# AGTRAP – Type-1 angiotensin II receptor-associated protein in Homo sapiens [Q6RW13] (entries 1 to 238 of 476)

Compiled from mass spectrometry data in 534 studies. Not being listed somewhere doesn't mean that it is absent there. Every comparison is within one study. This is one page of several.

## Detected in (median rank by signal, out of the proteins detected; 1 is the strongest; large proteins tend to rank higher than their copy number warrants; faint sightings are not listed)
- HGEK-16 gingival keratinocytes; #370 of 3100 (1 study)
- 2-cell embryo; #530 of 6100 (1 study)
- HGEK-16 gingival keratinocytes (Homo sapiens with Aggregatibacter actinomycetemcomitans); #400 of 3300 (1 study)
- HGEK-16 gingival keratinocytes (Homo sapiens with Aggregatibacter aphrophilus); #430 of 3300 (1 study)
- HGEK-16 gingival keratinocytes (Homo sapiens with Aggregatibacter aphrophilus with Aggregatibacter actinomycetemcomitans); #450 of 3300 (1 study)
- germinal vesicle oocytes; #730 of 6000 (1 study)
- blood neutrophils; #720 of 3800 (9 studies, middle half 520 to 1600)
- jejunal enteroids; #1000 of 6700 (1 study)
- CD8+ T cell clones; #800 of 2800 (1 study)
- prostate cancer organoids; #1400 of 7100 (1 study)
- neutrophils; #960 of 3200 (3 studies, 700 to 1000)
- hepatic stellate cells; #1400 of 6400 (1 study)
- monocytes; #950 of 2900 (4 studies, 740 to 1400)
- skin organoid epidermis; #1500 of 7100 (1 study)
- blastocyst; #1400 of 5800 (1 study)
- monocytes (Homo sapiens with Zika virus); #960 of 2800 (1 study)
- cholangiocytes; #1600 of 7500 (1 study)
- bone marrow; #1200 of 3800 (2 studies, 520 to 1800)
- sputum; #960 of 2600 (1 study)
- BEAS-2B cells; #980 of 2600 (1 study)
- AML blasts; #1500 of 5800 (2 studies, 1200 to 1700)
- melanoma tumor; #1000 of 2700 (1 study)
- OVCAR-8 cells; #1600 of 6000 (1 study)
- microglia; #1700 of 7200 (1 study)
- bile duct; #1400 of 4600 (1 study)
- limbal epithelial stem cells; #1300 of 4100 (1 study)
- CD8+ CAR-T cells; #1700 of 6400 (1 study)
- IMR-90 cells; #1900 of 7500 (1 study)
- low-density neutrophils; #1300 of 3200 (1 study)
- MUTZ-3 cells; #1500 of 4200 (1 study)
- LNCaP cells; #1600 of 5000 (6 studies, 840 to 1900)
- T47D cells; #1600 of 4700 (4 studies, 770 to 3900)
- 3D bone model; #1300 of 3300 (1 study)
- skin mast cells; #1300 of 2900 (1 study)
- EGI-1 cells; #1800 of 5800 (1 study)
- keratinocytes; #1500 of 3700 (2 studies, 1300 to 1600)
- pelvis; #1800 of 5400 (1 study)
- glioblastoma; #2200 of 8300 (2 studies)
- NIH:OVCAR-3 cells; #1700 of 4900 (1 study)
- hepatocyte-like cells; #1400 of 3300 (1 study)
- AML cells; #1900 of 6000 (3 studies, 620 to 3100)
- oocytes; #1100 of 1900 (1 study)
- A431 cells; #2200 of 7900 (3 studies, 1500 to 4200)
- kidney cortex; #1700 of 4600 (2 studies, 1600 to 1800)
- peripheral blood leukemia cells; #1900 of 5600 (3 studies, 1900 to 2500)
- dermal fibroblasts; #1900 of 5800 (5 studies, 740 to 5500)
- peripheral blood AML blasts; #1900 of 5500 (1 study)
- skeletal muscle myotubes; #1600 of 3600 (1 study)
- cultured cancer cells; #2400 of 8300 (1 study)
- OCI-AML3 cells; #1900 of 5100 (2 studies, 890 to 2900)
- NCI-H23 cells; #2000 of 6100 (2 studies, 1600 to 2500)
- skin tumor; #2100 of 6500 (1 study)
- BT12 cells; #1300 of 2400 (1 study)
- MM1 cells; #2000 of 5600 (4 studies, 1100 to 3300)
- AMO-1 cells; #2000 of 5300 (1 study)
- macrophages; #1600 of 3600 (2 studies, 1100 to 2100)
- leukemic stem/progenitor cells; #2400 of 7800 (1 study)
- SK-MEL-28 cells; #2300 of 7000 (2 studies, 2200 to 2300)
- CaOV3 cells; #1900 of 5000 (1 study)
- SK-OV-3 cells; #1900 of 4800 (3 studies, 1200 to 2300)
- CuFi-5 cells; #1700 of 3700 (1 study)
- articular chondrocytes; #2400 of 7200 (1 study)
- lung adenocarcinoma cells; #2300 of 7100 (2 studies, 1800 to 2900)
- sperm; #2000 of 5000 (5 studies, 1400 to 3900)
- adipose tissue mast cells; #1500 of 3000 (1 study)
- CD4+ CAR-T cells; #2000 of 5100 (1 study)
- SK-MEL-2 cells; #2500 of 8000 (1 study)
- peripheral blood mononuclear cells; #2200 of 6100 (4 studies, 1400 to 3700)
- Mono-Mac-6 cells; #2200 of 6000 (1 study)
- liver sinusoidal endothelial cells; #2300 of 6800 (1 study)
- intracellular in epithelial cells (Pseudomonas aeruginosa with Homo sapiens); #1800 of 4200 (1 study)
- iPSC-derived macrophages; #2100 of 5300 (3 studies, 1700 to 2300)
- T24 cells; #2200 of 6100 (2 studies, 1000 to 3400)
- hepatic progenitor cells; #1700 of 3400 (1 study)
- fibroblasts; #2000 of 4700 (3 studies, 1900 to 3500)
- T cells; #2100 of 5300 (2 studies, 1600 to 2600)
- skin fibroblasts; #1900 of 4500 (6 studies, 1300 to 6200)
- MDA-MB-415 cells; #1800 of 4000 (1 study)
- brain; #2300 of 6300 (1 study)
- BT-20 cells; #1800 of 4000 (1 study)
- iPSC-derived astrocytes; #2400 of 6800 (4 studies, 2300 to 3300)
- carotid atherosclerotic plaque; #2000 of 4400 (1 study)
- mobilized peripheral blood CD34+ cells; #2700 of 8300 (1 study)
- retinal pigment epithelium; #2500 of 7100 (1 study)
- MCF10A cells; #2400 of 6300 (7 studies, 1400 to 3400)
- OVSAHO cells; #2100 of 5000 (1 study)
- pluripotent stem cells; #2300 of 5600 (1 study)
- KURAMOCHI cells; #2100 of 5100 (1 study)
- QBI-293 cells; #2500 of 7000 (1 study)
- NCI-H838 cells; #1700 of 3100 (1 study)
- thyroid; #1300 of 1900 (1 study)
- H441 cells; #2700 of 7700 (2 studies, 1200 to 4200)
- intermediate monocytes; #2000 of 4100 (1 study)
- H1299 cells; #2600 of 7300 (3 studies, 1400 to 4400)
- HEK293A cells; #2100 of 4400 (1 study)
- HFF-1 cells; #2500 of 6500 (2 studies, 1900 to 3200)
- NCI-H2030 cells; #2500 of 6500 (2 studies, 2400 to 2600)
- KYSE-270 cells; #2900 of 8300 (1 study)
- BLM cells; #2800 of 7700 (1 study)
- monocyte-derived macrophages; #2400 of 5700 (5 studies, 700 to 3400)
- skull; #2300 of 5100 (1 study)
- vertebra; #2400 of 5700 (1 study)
- T-REx-293 cells; #2700 of 7100 (2 studies, 2300 to 3200)
- A2780 cells; #2800 of 7300 (3 studies, 1900 to 4200)
- Capan-2 cells; #2300 of 4900 (1 study)
- HFE145 cells; #1600 of 2400 (1 study)
- brain microvascular endothelial cells; #2400 of 5100 (4 studies, 2000 to 2900)
- oral squamous cell carcinoma; #2300 of 4600 (1 study)
- skin; #2200 of 4200 (2 studies, 2000 to 2300)
- H1944 cells; #1700 of 2700 (1 study)
- MDA-MB-231 cells; #2400 of 5100 (13 studies, middle half 2000 to 3100)
- IGROV1 cells; #2400 of 5200 (1 study)
- cytotrophoblast progenitor cells; #1800 of 2900 (1 study)
- MV4-11 cells; #2800 of 6700 (5 studies, 1100 to 3800)
- sonicate fluid; #1800 of 2700 (1 study)
- kidney; #2200 of 3900 (3 studies, 1800 to 2200)
- CHLA-266 cells; #1800 of 2700 (1 study)
- left ventricle; #2800 of 6700 (2 studies, 2800 to 2900)
- myospheres; #1700 of 2500 (1 study)
- A549 cells; #2800 of 6700 (18 studies, middle half 1700 to 3700)
- BT-549 cells; #2500 of 5200 (2 studies, 2000 to 3000)
- HCC1937 cells; #2200 of 4100 (1 study)
- bone marrow mesenchymal stromal cells; #2400 of 4800 (2 studies, 1700 to 3200)
- RPE-1 cells; #2400 of 4600 (1 study)
- NT2-D1 cells; #2400 of 4800 (1 study)
- SW1463 cells; #3200 of 8600 (1 study)
- OECM-1 cells; #2900 of 6700 (1 study)
- Patu-T cells; #1800 of 2800 (1 study)
- Ishikawa cells; #2200 of 3900 (1 study)
- 1321N1 cells; #3600 of 11000 (1 study)
- blood; #2100 of 3400 (1 study)
- THP-1 cells; #2800 of 6100 (5 studies, 2500 to 3500)
- placenta barrier model; #3000 of 7000 (1 study)
- kidney tubules; #2500 of 5000 (1 study)
- HEK293 cells; #3000 of 7100 (24 studies, middle half 2300 to 3700)
- Calu-3 cells; #3100 of 7400 (2 studies, 3000 to 3200)
- MDA-MB-468 cells; #3700 of 11000 (1 study)
- PC-3 cells; #2700 of 5700 (4 studies, 1500 to 3700)
- MIA PaCa-2 cells; #2700 of 5700 (8 studies, middle half 2300 to 3400)
- SK-N-BE(2) cells; #3100 of 7600 (1 study)
- HEK293T cells; #2800 of 6000 (16 studies, middle half 2400 to 3400)
- tumor pericytes; #2700 of 5600 (1 study)
- differentiated neural progenitor cells; #2800 of 5900 (1 study)
- Calu-3 cells (Homo sapiens with Severe acute respiratory syndrome coronavirus 2); #3200 of 7500 (2 studies, 3000 to 3300)
- OCI-AML2 cells; #2800 of 6100 (1 study)
- Panc-1 cells; #3100 of 7200 (4 studies, 1900 to 5200)
- K562 cells; #2800 of 5900 (15 studies, middle half 2200 to 3700)
- urothelial tumoroids; #2300 of 3800 (1 study)
- SUM159PT cells; #2700 of 5400 (2 studies, 2200 to 3200)
- OVCAR-3 cells; #3400 of 8700 (2 studies, 2900 to 3900)
- LS180 cells; #3800 of 11000 (1 study)
- SKM-1 cells; #2900 of 6000 (1 study)
- ML-2 cells; #2800 of 5800 (1 study)
- bone marrow mesenchymal progenitor cells; #2200 of 3500 (1 study)
- hTERT RPE-1 cells; #3300 of 7800 (2 studies, 1700 to 4800)
- urothelial tumor cells; #2300 of 3700 (1 study)
- 22Rv1 cells; #2900 of 6000 (3 studies, 2700 to 3500)
- SW480 cells; #3200 of 7500 (4 studies, 2100 to 4400)
- THP-1 macrophages; #2800 of 5500 (5 studies, 2300 to 3600)
- BT40 cells; #2600 of 4600 (1 study)
- imBMEP-A cells; #2200 of 3500 (1 study)
- differentiated neurons; #2100 of 3200 (1 study)
- LPS141 cells; #3400 of 8200 (1 study)
- granulosa cells; #2600 of 4600 (1 study)
- thoracic aorta; #3100 of 6800 (1 study)
- proximal tubular epithelial cells; #3000 of 6400 (1 study)
- head and neck squamous cell carcinoma tumor; #3700 of 9200 (1 study)
- OE33 cells; #2800 of 5500 (1 study)
- DKFZ-BT66 cells; #2900 of 5700 (1 study)
- A549 cells (Homo sapiens with Influenza A virus); #3600 of 8600 (3 studies, 2200 to 3700)
- CD34+ bone marrow cells; #2500 of 4100 (1 study)
- pericytes (Homo sapiens with Human immunodeficiency virus 1 with Severe acute respiratory syndrome coronavirus 2); #3100 of 6500 (1 study)
- kidney organoids; #2500 of 4200 (1 study)
- cortical organoids; #2700 of 4800 (1 study)
- SCC-25 cells; #2200 of 3300 (1 study)
- synovial fibroblasts; #3000 of 6000 (1 study)
- A549-ACE2 cells (Homo sapiens with Severe acute respiratory syndrome-related coronavirus); #3000 of 5700 (1 study)
- OMM2.3 cells; #2300 of 3300 (1 study)
- pericytes; #3200 of 6500 (1 study)
- HT-1080 cells; #3200 of 6600 (2 studies, 2500 to 3900)
- DLD-1 cells; #3700 of 8900 (3 studies, 2300 to 5000)
- jejunal mucosa; #3200 of 6400 (1 study)
- LGG275 astrocytoma cells; #2900 of 5300 (1 study)
- K029A cells; #3200 of 6600 (1 study)
- Caco-2 cells (Homo sapiens with Severe acute respiratory syndrome coronavirus 2); #3400 of 7400 (1 study)
- trophectoderm-like cells; #3700 of 8600 (1 study)
- synovial membrane; #3400 of 7000 (1 study)
- HFF-1 cells (Homo sapiens with Human betaherpesvirus 5); #2900 of 5100 (1 study)
- SaOS-2 cells; #3000 of 5400 (2 studies, 1500 to 4400)
- PLB-985 cells; #3100 of 5900 (1 study)
- N/TERT-1 keratinocytes; #3400 of 6900 (1 study)
- SU.86.86 cells; #3600 of 7900 (1 study)
- HAP1 cells; #3400 of 7000 (6 studies, 2500 to 5200)
- Kasumi-1 cells; #3100 of 5900 (1 study)
- pancreas; #3000 of 5400 (2 studies, 2600 to 3400)
- myotubes; #2500 of 3700 (2 studies, 1600 to 3400)
- Caco-2 cells; #3500 of 7400 (1 study)
- A549 cells (Homo sapiens with Influenza B virus); #3000 of 5300 (1 study)
- VCaP cells; #3300 of 6300 (2 studies, 2000 to 4500)
- AC16 cells; #3300 of 6500 (2 studies, 2700 to 4000)
- femoral artery; #2500 of 3600 (1 study)
- HepG2 cells; #3300 of 6400 (14 studies, middle half 2400 to 4200)
- U251 cells; #2800 of 4500 (2 studies, 1800 to 3800)
- pericytes (Homo sapiens with Severe acute respiratory syndrome coronavirus 2); #3300 of 6500 (1 study)
- RPTEC/TERT1 cells; #2600 of 4000 (1 study)
- 451Lu cells; #2600 of 4000 (1 study)
- iPSC-derived cardiomyocyte differentiation culture; #2800 of 4400 (1 study)
- CD4+ T cells; #3700 of 7700 (2 studies, 2400 to 5000)
- induced pluripotent stem cells; #3800 of 7900 (10 studies, middle half 2800 to 4400)
- liver spheroids; #3300 of 5900 (1 study)
- KG-1a cells; #3300 of 6000 (1 study)
- LUHMES cells; #2900 of 4700 (2 studies, 2300 to 3500)
- LS174T cells; #3300 of 6000 (1 study)
- pancreatic stroma; #3100 of 5300 (1 study)
- U937 cells; #3100 of 5400 (4 studies, 2000 to 4400)
- LM3 cells; #3100 of 5300 (1 study)
- gastric cancer cell lines; #3700 of 7500 (1 study)
- breast tumor; #3000 of 5000 (2 studies, 1900 to 4100)
- MM6 cells; #3300 of 5900 (1 study)
- astrocytes; #3200 of 5600 (1 study)
- melanoma; #3700 of 7300 (3 studies, 2500 to 4800)
- Huh7 cells; #3700 of 7500 (8 studies, middle half 2900 to 4300)
- HepAD38 cells; #2900 of 4400 (1 study)
- Huh7 cells (Homo sapiens with Severe acute respiratory syndrome coronavirus 2); #3800 of 7600 (1 study)
- 293T cells (Homo sapiens with Severe acute respiratory syndrome coronavirus 2); #3800 of 7600 (1 study)
- PL-21 cells; #3300 of 5700 (1 study)
- HPAF-II cells; #3000 of 4900 (1 study)
- 293T cells; #3800 of 7600 (1 study)
- DU145 cells; #3400 of 6200 (2 studies, 3200 to 3600)
- MOLM-13 cells; #3800 of 7600 (2 studies, 3700 to 3900)
- HCT116 cells; #3700 of 7200 (11 studies, middle half 3400 to 4000)
- ovarian carcinoma; #2900 of 4400 (1 study)
- A375R cells; #3300 of 5600 (1 study)
- Huh7 xenograft tumor (Homo sapiens with Mus musculus); #2900 of 4400 (1 study)
- A549-ACE2 cells; #3400 of 5700 (3 studies, 2900 to 3700)
- cultured breast cell line; #3700 of 6900 (1 study)
- umbilical vein endothelial cells; #3400 of 5600 (2 studies, 3100 to 3600)
- lung tumor; #3700 of 6800 (2 studies, 3600 to 3900)